Title: RNL (tRNA ligase 1) in Arabidopsis thaliana [Q0WL81]

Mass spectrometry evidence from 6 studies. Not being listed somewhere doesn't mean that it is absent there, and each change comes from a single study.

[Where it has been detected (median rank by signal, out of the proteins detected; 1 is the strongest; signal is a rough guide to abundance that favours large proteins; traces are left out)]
• seed: #4300 of 7800 (1 study)
• seedling: #3600 of 5500 (2 studies, 3200 to 4000)

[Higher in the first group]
• Arabidopsis thaliana Col-0 plants; nitrogen starvation vs control with nitrogen: 1.9-fold (n=4)
• Arabidopsis thaliana plants; nitrogen starvation vs control with nitrogen, in atg5 knockout: 3.6-fold (n=4)

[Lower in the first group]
• Arabidopsis thaliana plants; carbon starvation vs control with carbon, in atg8 nine-gene mutant: 3.2-fold (n=4)

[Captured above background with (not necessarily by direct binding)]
• pull-downs with beads from nucleoplasmic protein extract of Arabidopsis thaliana; AtGRP7 RNA-bait pull-down vs empty beads: 2.9-fold (n=4)
• streptavidin bead pull-downs of nucleoplasmic extracts from aerial parts of 14-day-old Arabidopsis thaliana Col-0 plants; pri-miR159a stem-loop RNA pull-down vs empty beads: quantified only in MIR159a stem-loop (n=4)